**Danio rerio psmd11a 26S proteasome non-ATPase regulatory subunit 11A**

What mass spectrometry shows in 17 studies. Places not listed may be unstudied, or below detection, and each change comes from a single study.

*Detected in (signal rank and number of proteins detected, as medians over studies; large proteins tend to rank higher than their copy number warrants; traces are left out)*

• retina; no. 120 of 1300 (1 study)
• sperm; no. 330 of 4700 (1 study)
• brain; no. 190 of 800 (1 study)
• atrium; no. 720 of 5300 (1 study)
• PAC2 cells; no. 810 of 6400 (1 study)
• ventricle; no. 720 of 5000 (1 study)
• endothelial cells; no. 460 of 2000 (1 study)
• liver; no. 760 of 5200 (1 study)
• eye; no. 580 of 2700 (1 study)
• larva; no. 770 of 3700 (2 studies, 470 to 1100)
• heart; no. 490 of 1200 (1 study)
• embryo; no. 1100 of 5700 (2 studies, 640 to 1600)
• gastrointestinal tract; no. 770 of 1700 (1 study)
• heart atrium; no. 560 of 830 (1 study)
• testis; no. 710 of 1100 (1 study)
• larval trunk; no. 1600 of 5700 (1 study)